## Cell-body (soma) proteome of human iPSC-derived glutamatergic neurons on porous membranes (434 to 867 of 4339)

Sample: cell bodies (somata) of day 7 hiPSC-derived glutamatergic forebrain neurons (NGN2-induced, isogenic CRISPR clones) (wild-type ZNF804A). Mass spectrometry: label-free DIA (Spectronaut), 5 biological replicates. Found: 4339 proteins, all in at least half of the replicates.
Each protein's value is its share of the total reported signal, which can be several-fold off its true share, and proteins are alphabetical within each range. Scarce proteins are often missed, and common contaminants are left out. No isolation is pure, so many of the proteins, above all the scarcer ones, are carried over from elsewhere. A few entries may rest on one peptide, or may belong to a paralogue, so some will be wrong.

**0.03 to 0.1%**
ACAT2 – Acetyl-CoA acetyltransferase, cytosolic [Q9BWD1]
ACTL6A – Actin-like protein 6A [O96019]
ACTN4 – Alpha-actinin-4 [O43707]
ACTR2 – Actin-related protein 2 [P61160]
ACTR3 – Actin-related protein 3 [P61158]
ADD2 – Beta-adducin [P35612]
AHCYL1 – S-adenosylhomocysteine hydrolase-like protein 1 [O43865]
AIFM1 – Apoptosis-inducing factor 1, mitochondrial [O95831]
ALCAM – CD166 antigen [Q13740]
ANK2 – Ankyrin-2 [Q01484]
AP2B1 – AP-2 complex subunit beta [P63010]
AP2M1 – AP-2 complex subunit mu [Q96CW1]
ARHGDIA – Rho GDP-dissociation inhibitor 1 [P52565]
ARL8A – ADP-ribosylation factor-like protein 8A [Q96BM9]
ARPC1A – Actin-related protein 2/3 complex subunit 1A [Q92747]
ARPC2 – Actin-related protein 2/3 complex subunit 2 [O15144]
ATIC – Bifunctional purine biosynthesis protein ATIC [P31939]
ATP1B1 – Sodium/potassium-transporting ATPase subunit beta-1 [P05026]
ATP2A2 – Sarcoplasmic/endoplasmic reticulum calcium ATPase 2 [P16615]
ATP5F1D – ATP synthase F(1) complex subunit delta, mitochondrial [P30049]
ATP5MF – ATP synthase F(0) complex subunit f, mitochondrial [P56134]
ATP5PD – ATP synthase peripheral stalk subunit d, mitochondrial [O75947]
ATP6V0D1 – V-type proton ATPase subunit d 1 [P61421]
BASP1 – Brain acid soluble protein 1 [P80723]
BCAT1 – Branched-chain-amino-acid aminotransferase, cytosolic [P54687]
BCLAF1 – Bcl-2-associated transcription factor 1 [Q9NYF8]
BTBD17 – BTB/POZ domain-containing protein 17 [A6NE02]
BUB3 – Mitotic checkpoint protein BUB3 [O43684]
BZW1 – eIF5-mimic protein 2 [Q7L1Q6]
C1QBP – Complement component 1 Q subcomponent-binding protein, mitochondrial [Q07021]
CALU – Calumenin [O43852]
CANX – Calnexin [P27824]
CAP1 – Adenylyl cyclase-associated protein 1 [Q01518]
CAPZA2 – F-actin-capping protein subunit alpha-2 [P47755]
CARM1 – Histone-arginine methyltransferase CARM1 [Q86X55]
CBX3 – Chromobox protein homolog 3 [Q13185]
CCAR2 – Cell cycle and apoptosis regulator protein 2 [Q8N163]
CD63 – CD63 antigen [P08962]
CELF1 – CUGBP Elav-like family member 1 [Q92879]
CENPP – Centromere protein P [Q6IPU0]
CEP170 – Centrosomal protein of 170 kDa [Q5SW79]
CHCHD3 – MICOS complex subunit MIC19 [Q9NX63]
CMAS – N-acylneuraminate cytidylyltransferase [Q8NFW8]
COPB2 – Coatomer subunit beta' [P35606]
COPZ1 – Coatomer subunit zeta-1 [P61923]
CORO1C – Coronin-1C [Q9ULV4]
COX5A – Cytochrome c oxidase subunit 5A, mitochondrial [P20674]
CPSF7 – Cleavage and polyadenylation specificity factor subunit 7 [Q8N684]
CRABP1 – Cellular retinoic acid-binding protein 1 [P29762]
CTBP1 – C-terminal-binding protein 1 [Q13363]
CTNNA1 – Catenin alpha-1 [P35221]
CTTN – Src substrate cortactin [Q14247]
CYP51A1 – Lanosterol 14-alpha demethylase [Q16850]
DAXX – Death domain-associated protein 6 [Q9UER7]
DCTN1 – Dynactin subunit 1 [Q14203]
DCTN3 – Dynactin subunit 3 [O75935]
DDX3X – RNA helicase [A0A0D9SF53]
DDX6 – Probable ATP-dependent RNA helicase DDX6 [P26196]
DECR1 – 2,4-dienoyl-CoA reductase [(3E)-enoyl-CoA-producing], mitochondrial [Q16698]
DPYSL5 – Dihydropyrimidinase-related protein 5 [Q9BPU6]
DYNC1I2 – Cytoplasmic dynein 1 intermediate chain 2 [Q13409]
DYNC1LI2 – Cytoplasmic dynein 1 light intermediate chain 2 [O43237]
EBF3 – Transcription factor COE3 [Q9H4W6]
ECH1 – Delta(3,5)-Delta(2,4)-dienoyl-CoA isomerase, mitochondrial [Q13011]
EDIL3 – EGF-like repeat and discoidin I-like domain-containing protein 3 [O43854]
EIF2S1 – Eukaryotic translation initiation factor 2 subunit 1 [P05198]
EIF3A – Eukaryotic translation initiation factor 3 subunit A [Q14152]
EIF3B – Eukaryotic translation initiation factor 3 subunit B [P55884]
EIF3F – Eukaryotic translation initiation factor 3 subunit F [O00303]
EIF3H – Eukaryotic translation initiation factor 3 subunit H [O15372]
EIF3I – Eukaryotic translation initiation factor 3 subunit I [Q13347]
EIF3L – Eukaryotic translation initiation factor 3 subunit L [Q9Y262]
EIF4G1 – Eukaryotic translation initiation factor 4 gamma 1 [Q04637]
EIF6 – Eukaryotic translation initiation factor 6 [P56537]
EPB41 – Protein 4.1 [P11171]
ETFA – Electron transfer flavoprotein subunit alpha, mitochondrial [P13804]
ETFB – Electron transfer flavoprotein subunit beta [P38117]
EZR – Ezrin [P15311]
FABP3 – Fatty acid-binding protein, heart [P05413]
FARSB – Phenylalanine--tRNA ligase beta subunit [Q9NSD9]
FDPS – Farnesyl pyrophosphate synthase [P14324]
FKBP4 – Peptidyl-prolyl cis-trans isomerase FKBP4 [Q02790]
FMR1 – Synaptic functional regulator FMR1 [A0A087WXI3]
FSCN1 – Fascin [Q16658]
FXR1 – RNA-binding protein FXR1 [P51114]
GART – Trifunctional purine biosynthetic protein adenosine-3 [P22102]
GATAD2A – Transcriptional repressor p66-alpha [Q86YP4]
GGH – Gamma-glutamyl hydrolase [Q92820]
GLA – Alpha-galactosidase A [P06280]
GLO1 – Lactoylglutathione lyase [Q04760]
GLRX3 – Glutaredoxin-3 [O76003]
GMPS – GMP synthase [glutamine-hydrolyzing] [P49915]
GNAI2 – Guanine nucleotide-binding protein G(i) subunit alpha-2 [P04899]
GOT1 – Aspartate aminotransferase, cytoplasmic [P17174]
GPI – Glucose-6-phosphate isomerase [P06744]
GRB2 – Growth factor receptor-bound protein 2 [P62993]
GTF2I – General transcription factor II-I [P78347]
H1-10 – Histone H1.10 [Q92522]
HACD3 – Very-long-chain (3R)-3-hydroxyacyl-CoA dehydratase 3 [Q9P035]
HADH – Hydroxyacyl-coenzyme A dehydrogenase, mitochondrial [Q16836]
HADHA – Trifunctional enzyme subunit alpha, mitochondrial [P40939]
HADHB – Trifunctional enzyme subunit beta, mitochondrial [P55084]
HAGH – Hydroxyacylglutathione hydrolase, mitochondrial [Q16775]
HARS1 – Histidine--tRNA ligase, cytoplasmic [P12081]
HCFC1 – Host cell factor 1 [A6NEM2]
HDGF – Hepatoma-derived growth factor [P51858]
HTATSF1 – 17S U2 SnRNP complex component HTATSF1 [O43719]
IARS1 – Isoleucine--tRNA ligase, cytoplasmic [P41252]
IDH2 – Isocitrate dehydrogenase [NADP], mitochondrial [P48735]
IGF2BP2 – Insulin-like growth factor 2 mRNA-binding protein 2 [Q9Y6M1]
IMPA1 – Inositol monophosphatase 1 [P29218]
INS-IGF2/INS – Insulin, isoform 2 [F8WCM5]
IRGQ – Immunity-related GTPase family Q protein [Q8WZA9]
IVD – Isovaleryl-CoA dehydrogenase, mitochondrial [P26440]
KPNA3 – Importin subunit alpha-4 [O00505]
KRT8 – Keratin, type II cytoskeletal 8 [P05787]
LARS1 – Leucine--tRNA ligase, cytoplasmic [Q9P2J5]
LRRC47 – Leucine-rich repeat-containing protein 47 [Q8N1G4]
MAP1A – Microtubule-associated protein 1A [P78559]
MAP4 – Microtubule-associated protein 4 [P27816]
MAP4K4 – Mitogen-activated protein kinase kinase kinase kinase 4 [G5E948]
MAPRE3 – Microtubule-associated protein RP/EB family member 3 [Q9UPY8]
MARS1 – Methionine--tRNA ligase, cytoplasmic [P56192]
MIF – Macrophage migration inhibitory factor [P14174]
MVP – Major vault protein [Q14764]
MYH10 – Myosin-10 [P35580]
MYL12B – Myosin regulatory light chain 12B [O14950]
NACC1 – Nucleus accumbens-associated protein 1 [Q96RE7]
NANS – N-acetylneuraminate-9-phosphate synthase [Q9NR45]
NAP1L4 – Nucleosome assembly protein 1-like 4 [Q99733]
NCALD – Neurocalcin-delta [P61601]
NCAM1 – Neural cell adhesion molecule 1 [P13591]
NDUFS1 – NADH-ubiquinone oxidoreductase 75 kDa subunit, mitochondrial [P28331]
NNT – NAD(P) transhydrogenase, mitochondrial [Q13423]
NOC4L – Nucleolar complex protein 4 homolog [Q9BVI4]
NOMO3/NOMO2 – BOS complex subunit NOMO3 [P69849]
NPEPPS – Puromycin-sensitive aminopeptidase [P55786]
NRAS – GTPase NRas [P01111]
NSF – Vesicle-fusing ATPase [P46459]
NUDC – Nuclear migration protein nudC [Q9Y266]
NUDT21 – Cleavage and polyadenylation specificity factor subunit 5 [O43809]
NUP93 – Nuclear pore complex protein Nup93 [Q8N1F7]
OCIAD1 – OCIA domain-containing protein 1 [Q9NX40]
OGA – Protein O-GlcNAcase [O60502]
OTUB1 – Ubiquitin thioesterase OTUB1 [Q96FW1]
P2RX3 – P2X purinoceptor 3 [P56373]
PABPC4 – Polyadenylate-binding protein 4 [Q13310]
PAFAH1B2 – Platelet-activating factor acetylhydrolase IB subunit alpha2 [P68402]
PAICS – Bifunctional phosphoribosylaminoimidazole carboxylase/phosphoribosylaminoimidazole succinocarboxamide synthetase [P22234]
PAK2 – Serine/threonine-protein kinase PAK 2 [Q13177]
PARP1 – Poly [ADP-ribose] polymerase 1 [P09874]
PCK2 – Phosphoenolpyruvate carboxykinase [GTP], mitochondrial [Q16822]
PCYOX1 – Prenylcysteine oxidase 1 [Q9UHG3]
PEBP1 – Phosphatidylethanolamine-binding protein 1 [P30086]
PFAS – Phosphoribosylformylglycinamidine synthase [O15067]
PFKM – ATP-dependent 6-phosphofructokinase, muscle type [P08237]
PHF5A – PHD finger-like domain-containing protein 5A [Q7RTV0]
PIKFYVE – 1-phosphatidylinositol 3-phosphate 5-kinase [Q9Y2I7]
PMPCB – Mitochondrial-processing peptidase subunit beta [O75439]
PODXL – Podocalyxin [O00592]
PPP1CA – Serine/threonine-protein phosphatase PP1-alpha catalytic subunit [P62136]
PPP2R2A – Serine/threonine-protein phosphatase 2A 55 kDa regulatory subunit B alpha isoform [P63151]
PRMT5 – Protein arginine N-methyltransferase 5 [O14744]
PRPF8 – Pre-mRNA-processing-splicing factor 8 [Q6P2Q9]
PSMA5 – Proteasome subunit alpha type-5 [P28066]
PSMB1 – Proteasome subunit beta type-1 [P20618]
PSMB4 – Proteasome subunit beta type-4 [P28070]
PSMC1 – 26S proteasome regulatory subunit 4 [P62191]
PSMC5 – 26S proteasome regulatory subunit 8 [P62195]
PSMC6 – 26S proteasome regulatory subunit 10B [P62333]
PSMD11 – 26S proteasome non-ATPase regulatory subunit 11 [O00231]
PSMD12 – 26S proteasome non-ATPase regulatory subunit 12 [O00232]
PSMD3 – 26S proteasome non-ATPase regulatory subunit 3 [O43242]
RAB5C – Ras-related protein Rab-5C [P51148]
RANBP1 – Ran-specific GTPase-activating protein [P43487]
RAP1B – Ras-related protein Rap-1b [P61224]
RBM12 – RNA-binding protein 12 [Q9NTZ6]
RBM5 – RNA-binding protein 5 [P52756]
RBM8A – RNA-binding protein 8A [Q9Y5S9]
RDX – Radixin [P35241]
REM2 – GTP-binding protein REM 2 [Q8IYK8]
RPL13A – Large ribosomal subunit protein uL13 [P40429]
RPL24 – Large ribosomal subunit protein eL24 [P83731]
RPL31 – Large ribosomal subunit protein eL31 [P62899]
RPL34 – Large ribosomal subunit protein eL34 [P49207]
RPL35A – Large ribosomal subunit protein eL33 [P18077]
RPL9 – Large ribosomal subunit protein uL6 [P32969]
RPN2 – Dolichyl-diphosphooligosaccharide--protein glycosyltransferase subunit 2 [P04844]
RPS11 – Small ribosomal subunit protein uS17 [P62280]
RPS15 – Small ribosomal subunit protein uS19 [P62841]
RPS19 – Small ribosomal subunit protein eS19 [P39019]
RPS20 – Small ribosomal subunit protein uS10 [P60866]
RPS28 – Small ribosomal subunit protein eS28 [P62857]
RPS8 – Small ribosomal subunit protein eS8 [P62241]
RPS9 – Small ribosomal subunit protein uS4 [P46781]
SAE1 – SUMO-activating enzyme subunit 1 [Q9UBE0]
SEC31A – Protein transport protein Sec31A [O94979]
SELENON – Selenoprotein N [Q9NZV5]
SEPTIN2 – Septin-2 [Q15019]
SEPTIN3 – Neuronal-specific septin-3 [Q9UH03]
SEPTIN9 – Septin-9 [Q9UHD8]
SERBP1 – SERPINE1 mRNA-binding protein 1 [Q8NC51]
SF3A1 – Splicing factor 3A subunit 1 [Q15459]
SF3A3 – Splicing factor 3A subunit 3 [Q12874]
SF3B1 – Splicing factor 3B subunit 1 [O75533]
SLC25A4 – ADP/ATP translocase 1 [P12235]
SMARCA5 – SWI/SNF-related matrix-associated actin-dependent regulator of chromatin subfamily A member 5 [O60264]
SNRNP200 – U5 small nuclear ribonucleoprotein 200 kDa helicase [O75643]
SNRNP70 – U1 small nuclear ribonucleoprotein 70 kDa [P08621]
SNU13 – Ribonucloprotein [A0A3B3IUA2]
SOD1 – Superoxide dismutase [Cu-Zn] [P00441]
SPTBN1 – Spectrin beta chain, non-erythrocytic 1 [Q01082]
SRI – Sorcin [P30626]
SRRM2 – Serine/arginine repetitive matrix protein 2 [Q9UQ35]
SRSF10 – Serine/arginine-rich splicing factor 10 [O75494]
SRSF5 – Serine/arginine-rich splicing factor 5 [Q13243]
SSB – Lupus La protein [P05455]
SSBP3 – Single-stranded DNA-binding protein 3 [Q9BWW4]
SSR1 – Translocon-associated protein subunit alpha [P43307]
SSRP1 – FACT complex subunit SSRP1 [Q08945]
STK36 – Serine/threonine-protein kinase 36 [Q9NRP7]
STRAP – Serine-threonine kinase receptor-associated protein [Q9Y3F4]
STX7 – Syntaxin-7 [O15400]
SUGT1 – Protein SGT1 homolog [Q9Y2Z0]
SUPT16H – FACT complex subunit SPT16 [Q9Y5B9]
SYNCRIP – Heterogeneous nuclear ribonucleoprotein Q [O60506]
SYP – Synaptophysin [P08247]
TARS1 – Threonine--tRNA ligase 1, cytoplasmic [P26639]
TCERG1 – Transcription elongation regulator 1 [O14776]
THRAP3 – Thyroid hormone receptor-associated protein 3 [Q9Y2W1]
TLE1 – Transducin-like enhancer protein 1 [Q04724]
TMEM97 – Sigma intracellular receptor 2 [Q5BJF2]
TMPO – Lamina-associated polypeptide 2, isoforms beta/gamma [P42167]
TMX1 – Thioredoxin-related transmembrane protein 1 [Q9H3N1]
TP53BP1 – TP53-binding protein 1 [Q12888]
TP53I11 – Tumor protein p53-inducible protein 11 [O14683]
TPM3 – Tropomyosin alpha-3 chain [A0A087WWU8]
TRAP1 – Heat shock protein 75 kDa, mitochondrial [Q12931]
TRIM71 – E3 ubiquitin-protein ligase TRIM71 [Q2Q1W2]
TUBA4A – Tubulin alpha-4A chain [P68366]
TUBB6 – Tubulin beta-6 chain [Q9BUF5]
TUBB8 – Tubulin beta-8 chain [Q3ZCM7]
TXN – Thioredoxin [P10599]
TXNDC5 – Thioredoxin domain-containing protein 5 [Q8NBS9]
TYMP – Thymidine phosphorylase [P19971]
UGGT1 – UDP-glucose:glycoprotein glucosyltransferase 1 [Q9NYU2]
UQCRC1 – Cytochrome b-c1 complex subunit 1, mitochondrial [P31930]
USP14 – Ubiquitin carboxyl-terminal hydrolase 14 [P54578]
USP48 – Ubiquitin carboxyl-terminal hydrolase 48 [Q86UV5]
USP5 – Ubiquitin carboxyl-terminal hydrolase 5 [P45974]
USP7 – Ubiquitin carboxyl-terminal hydrolase 7 [Q93009]
VAMP2 – Vesicle-associated membrane protein 2 [P63027]
VAPA – Vesicle-associated membrane protein-associated protein A [Q9P0L0]
VARS1 – Valine--tRNA ligase [P26640]
VCL – Vinculin [P18206]
WBP2NL – Postacrosomal sheath WW domain-binding protein [F8WCF8]
YARS1 – Tyrosine--tRNA ligase, cytoplasmic [P54577]
YLPM1 – YLP motif-containing protein 1 [P49750]
ZNF207 – BUB3-interacting and GLEBS motif-containing protein ZNF207 [O43670]

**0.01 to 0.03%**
A0A096LPI6 – Utp12 domain-containing protein
ACP1 – Low molecular weight phosphotyrosine protein phosphatase [P24666]
AFG3L2 – Mitochondrial inner membrane m-AAA protease component AFG3L2 [Q9Y4W6]
AK1 – Adenylate kinase isoenzyme 1 [P00568]
AK2 – Adenylate kinase 2, mitochondrial [P54819]
AKAP12 – A-kinase anchor protein 12 [Q02952]
AKR1A1 – Aldo-keto reductase family 1 member A1 [P14550]
APRT – Adenine phosphoribosyltransferase [P07741]
ARL8B – ADP-ribosylation factor-like protein 8B [Q9NVJ2]
ARPC5 – Actin-related protein 2/3 complex subunit 5 [O15511]
ASAH1 – Acid ceramidase [Q13510]
ASCC2 – Activating signal cointegrator 1 complex subunit 2 [Q9H1I8]
ASS1 – Argininosuccinate synthase [P00966]
ATP5ME – ATP synthase F(0) complex subunit e, mitochondrial [P56385]
ATP5MG – ATP synthase F(0) complex subunit g, mitochondrial [O75964]
ATP5PB – ATP synthase peripheral stalk subunit b, mitochondrial [P24539]
ATP6V1A – V-type proton ATPase catalytic subunit A [P38606]
ATPAF2 – ATP synthase mitochondrial F1 complex assembly factor 2 [Q8N5M1]
BLMH – Bleomycin hydrolase [Q13867]
BLVRA – Biliverdin reductase A [P53004]
BSG – Basigin [P35613]
BZW2 – eIF5-mimic protein 1 [Q9Y6E2]
CADM1 – Cell adhesion molecule 1 [A0A0A0MTJ8]
CALM1/CALM2/CALM3 – Calmodulin-1 [P0DP23]
CAMKV – CaM kinase-like vesicle-associated protein [Q8NCB2]
CARS1 – Cysteine--tRNA ligase, cytoplasmic [P49589]
CBX5 – Chromobox protein homolog 5 [P45973]
CDH2 – Cadherin-2 [P19022]
CHMP1B – Charged multivesicular body protein 1b [Q7LBR1]
CNN3 – Calponin-3 [Q15417]
CNTN2 – Contactin-2 [Q02246]
COPA – Coatomer subunit alpha [P53621]
CORO1A – Coronin-1A [P31146]
CORO7-PAM16 – Coronin [A0A0A6YYL4]
CPE – Carboxypeptidase E [P16870]
CPNE3 – Copine-3 [O75131]
CPVL – Probable serine carboxypeptidase CPVL [Q9H3G5]
CSDE1 – Cold shock domain-containing protein E1 [O75534]
CSNK2A1 – Casein kinase II subunit alpha [P68400]
CTNNB1 – Catenin beta-1 [P35222]
CTNND1 – Catenin delta-1 [O60716]
CYB5B – Cytochrome b5 type B [O43169]
CYCS – Cytochrome c [P99999]
DCLK1 – Serine/threonine-protein kinase DCLK1 [O15075]
DCXR – L-xylulose reductase [Q7Z4W1]
DDX46 – Probable ATP-dependent RNA helicase DDX46 [Q7L014]
DHCR24 – Delta(24)-sterol reductase [Q15392]
DHCR7 – 7-dehydrocholesterol reductase [Q9UBM7]
DNAJB11 – DnaJ homolog subfamily B member 11 [Q9UBS4]
DNM1L – Dynamin-1-like protein [O00429]
EFCAB5 – EF-hand calcium-binding domain-containing protein 5 [A4FU69]
EIF1AY/EIF1AX – Eukaryotic translation initiation factor 1A, Y-chromosomal [O14602]
EIF3E – Eukaryotic translation initiation factor 3 subunit E [P60228]
EIF3K – Eukaryotic translation initiation factor 3 subunit K [Q9UBQ5]
EIF4B – Eukaryotic translation initiation factor 4B [P23588]
EIF4H – Eukaryotic translation initiation factor 4H [Q15056]
ESD – S-formylglutathione hydrolase [P10768]
FABP5 – Fatty acid-binding protein 5 [Q01469]
FARSA – Phenylalanine--tRNA ligase alpha subunit [Q9Y285]
FBL – rRNA 2'-O-methyltransferase fibrillarin [P22087]
FTH1 – Ferritin heavy chain [P02794]
G6PD – Glucose-6-phosphate 1-dehydrogenase [P11413]
GATM – Glycine amidinotransferase, mitochondrial [P50440]
GET3 – ATPase GET3 [O43681]
GLG1 – Golgi apparatus protein 1 [Q92896]
GNAS – Guanine nucleotide-binding protein G(s) subunit alpha isoforms short [P63092]
GPC2 – Glypican-2 [Q8N158]
GSTO1 – Glutathione S-transferase omega-1 [P78417]
HM13 – Signal peptide peptidase [Q8TCT9]
HMGB1 – High mobility group protein B1 [P09429]
HNRNPAB – Heterogeneous nuclear ribonucleoprotein A/B [D6R9P3]
HNRNPUL1 – Heterogeneous nuclear ribonucleoprotein U-like protein 1 [Q9BUJ2]
HSD17B4 – Peroxisomal multifunctional enzyme type 2 [P51659]
IPO5 – Importin-5 [O00410]
IPO7 – Importin-7 [O95373]
ITGB1 – Integrin beta-1 [P05556]
KIF5B – Kinesin-1 heavy chain [P33176]
KRT19 – Keratin, type I cytoskeletal 19 [P08727]
L1CAM – Neural cell adhesion molecule L1 [P32004]
LANCL1 – Glutathione S-transferase LANCL1 [O43813]
LETM1 – Mitochondrial proton/calcium exchanger protein [O95202]
LIN28B – Protein lin-28 homolog B [A0A1B0GVD3]
LIN7A – Protein lin-7 homolog A [O14910]
LMAN1 – Protein ERGIC-53 [P49257]
LSM14B – Protein LSM14 homolog B [Q5TBP9]
MAPRE2 – Microtubule-associated protein RP/EB family member 2 [Q15555]
MAT2A – S-adenosylmethionine synthase isoform type-2 [P31153]
ME2 – NAD-dependent malic enzyme, mitochondrial [P23368]
MTCH2 – Mitochondrial carrier homolog 2 [Q9Y6C9]
MTHFD1 – C-1-tetrahydrofolate synthase, cytoplasmic [P11586]
MYH9 – Myosin-9 [P35579]
NACA – Nascent polypeptide-associated complex subunit alpha, muscle-specific form [E9PAV3]
NAGK – N-acetyl-D-glucosamine kinase [Q9UJ70]
NARS1 – Asparagine--tRNA ligase, cytoplasmic [O43776]
NCBP1 – Nuclear cap-binding protein subunit 1 [Q09161]
NDUFA6 – NADH dehydrogenase [ubiquinone] 1 alpha subcomplex subunit 6 [P56556]
NDUFB11 – NADH dehydrogenase [ubiquinone] 1 beta subcomplex subunit 11, mitochondrial [Q9NX14]
NEUROG2 – Neurogenin-2 [Q9H2A3]
NLN – Neurolysin, mitochondrial [Q9BYT8]
NME1 – Nucleoside diphosphate kinase A [P15531]
NOVA2 – RNA-binding protein Nova-2 [Q9UNW9]
NUMA1 – Nuclear mitotic apparatus protein 1 [Q14980]
NUTF2 – Nuclear transport factor 2 [P61970]
OGDH – 2-oxoglutarate dehydrogenase complex component E1 [Q02218]
ONECUT3 – One cut domain family member 3 [O60422]
PALM – Paralemmin-1 [O75781]
PAPSS1 – Bifunctional 3'-phosphoadenosine 5'-phosphosulfate synthase 1 [O43252]
PCBP2 – Poly(rC)-binding protein 2 [Q15366]
PDS5A – Sister chromatid cohesion protein PDS5 homolog A [Q29RF7]
PGAM1 – Phosphoglycerate mutase 1 [P18669]
PGLS – 6-phosphogluconolactonase [O95336]
PNN – Pinin [Q9H307]
PPM1G – Protein phosphatase 1G [O15355]
PPP1CC – Serine/threonine-protein phosphatase PP1-gamma catalytic subunit [P36873]
PPP2CB/PPP2CA – Serine/threonine-protein phosphatase 2A catalytic subunit beta isoform [P62714]
PREP – Prolyl endopeptidase [P48147]
PRKAR2A – cAMP-dependent protein kinase type II-alpha regulatory subunit [P13861]
PRKRA – Interferon-inducible double-stranded RNA-dependent protein kinase activator A [O75569]
PROS1 – Vitamin K-dependent protein S [A0A0S2Z4L3]
PRPF40A – Pre-mRNA-processing factor 40 homolog A [O75400]
PSAT1 – Phosphoserine aminotransferase [Q9Y617]
PSMD1 – 26S proteasome non-ATPase regulatory subunit 1 [Q99460]
PSMD6 – 26S proteasome non-ATPase regulatory subunit 6 [Q15008]
PTPN1 – Tyrosine-protein phosphatase non-receptor type 1 [P18031]
QARS1 – Glutamine--tRNA ligase [P47897]
RAB1B – Ras-related protein Rab-1B [Q9H0U4]
RAB6A – Ras-related protein Rab-6A [P20340]
RANGAP1 – Ran GTPase-activating protein 1 [P46060]
RAP1GDS1 – Rap1 GTPase-GDP dissociation stimulator 1 [P52306]
RBM10 – RNA-binding protein 10 [P98175]
RCC2 – Protein RCC2 [Q9P258]
RECQL – ATP-dependent DNA helicase Q1 [P46063]
RNH1 – Ribonuclease inhibitor [P13489]
RNMT – mRNA cap guanine-N(7) methyltransferase [O43148]
RPL23A – Large ribosomal subunit protein uL23 [P62750]
RPL5 – Large ribosomal subunit protein uL18 [P46777]
RPL7A – Large ribosomal subunit protein eL8 [P62424]
RPLP2 – Large ribosomal subunit protein P2 [P05387]
RPS18 – Small ribosomal subunit protein uS13 [P62269]
RPS5 – Small ribosomal subunit protein uS7 [P46782]
RPS7 – Small ribosomal subunit protein eS7 [P62081]
RTRAF – RNA transcription, translation and transport factor protein [Q9Y224]
SCCPDH – Saccharopine dehydrogenase-like oxidoreductase [Q8NBX0]
SEC24C – Protein transport protein Sec24C [P53992]
SEC61A2 – Protein transport protein Sec61 subunit alpha isoform 2 [Q9H9S3]
SERPINB9 – Serpin B9 [P50453]
SFXN1 – Sideroflexin-1 [Q9H9B4]
SGTA – Small glutamine-rich tetratricopeptide repeat-containing protein alpha [O43765]
SLC3A2 – Amino acid transporter heavy chain SLC3A2 [P08195]
SMARCC2 – SWI/SNF complex subunit SMARCC2 [F8VXC8]
SNX12 – Sorting nexin-12 [Q9UMY4]
SON – Protein SON [P18583]
SRM – Spermidine synthase [P19623]
STOML2 – Stomatin-like protein 2, mitochondrial [Q9UJZ1]
SUGP1 – SURP and G-patch domain-containing protein 1 [Q8IWZ8]
TFG – Protein TFG [Q92734]
TMED9 – Transmembrane emp24 domain-containing protein 9 [Q9BVK6]
TOP2B – DNA topoisomerase 2-beta [Q02880]
TPD52L2 – Tumor protein D54 [O43399]
TPP2 – Tripeptidyl-peptidase 2 [P29144]
TRA2A – Transformer-2 protein homolog alpha [Q13595]
TXNL1 – Thioredoxin-like protein 1 [O43396]
U2AF1 – Splicing factor U2AF 35 kDa subunit [Q01081]
UBE2D3/UBE2D2 – Ubiquitin-conjugating enzyme E2 D3 [P61077]
UBE2K – Ubiquitin-conjugating enzyme E2 K [P61086]
UBE2V1 – Ubiquitin-conjugating enzyme E2 variant 1 [Q13404]
UBLCP1 – Ubiquitin-like domain-containing CTD phosphatase 1 [Q8WVY7]
UPF1 – Regulator of nonsense transcripts 1 [Q92900]
UQCRC2 – Cytochrome b-c1 complex subunit 2, mitochondrial [P22695]
UQCRFS1 – Cytochrome b-c1 complex subunit Rieske, mitochondrial [P47985]
VDAC3 – Non-selective voltage-gated ion channel VDAC3 [Q9Y277]
VPS26A – Vacuolar protein sorting-associated protein 26A [O75436]
WBP11 – WW domain-binding protein 11 [Q9Y2W2]
WDR18 – WD repeat-containing protein 18 [Q9BV38]
ZMIZ2 – Zinc finger MIZ domain-containing protein 2 [Q8NF64]